== tbc1d4.L – MGC83651 protein in Xenopus laevis [A0A8J1M7A9] ==

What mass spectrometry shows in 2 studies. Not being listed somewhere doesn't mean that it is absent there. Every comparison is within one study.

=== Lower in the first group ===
• Xenopus laevis A6-MCI kidney epithelial cells (inducible Multicilin); dexamethasone (48 h) vs not induced: 1.5× (n=3)
• Xenopus laevis A6-MCI kidney epithelial cells (inducible Multicilin); dexamethasone (72 h) vs not induced: 1.5× (n=3)

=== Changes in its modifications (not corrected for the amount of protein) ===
• S575 phosphorylation (Q6GN12): progesterone-matured Xenopus laevis oocytes injected with HA-TRIM21 mRNA; Gwl depletion vs control antibody, 4 h after germinal vesicle breakdown: 7× higher (n=5)
• S648 phosphorylation (Q6GN12): progesterone-matured Xenopus laevis oocytes injected with HA-TRIM21 mRNA; Gwl depletion vs control antibody, 4 h after germinal vesicle breakdown: 13× higher (n=5)